**TG 10:0_12:0_16:0**

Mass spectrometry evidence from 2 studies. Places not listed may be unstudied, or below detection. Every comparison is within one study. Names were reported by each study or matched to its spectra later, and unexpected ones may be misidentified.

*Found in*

blood plasma (Homo sapiens) | 1 study
ear skin (Mus musculus) | 1 study
skeletal muscle (Mus musculus) | 1 study
testis (Mus musculus) | 1 study
white adipose tissue (Mus musculus) | 1 study